Gpatch4, G patch domain-containing protein 4, Rattus norvegicus

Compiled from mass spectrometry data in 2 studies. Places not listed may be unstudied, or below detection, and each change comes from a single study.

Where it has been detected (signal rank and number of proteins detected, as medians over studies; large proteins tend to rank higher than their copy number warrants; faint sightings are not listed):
• heart primordium | no. 4000 of 7200 (1 study)
• INS-1E cells | no. 6400 of 10000 (1 study)

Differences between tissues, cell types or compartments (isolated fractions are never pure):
• Rattus norvegicus INS-1E cells | nucleus vs total lysate | 2× higher (n=3)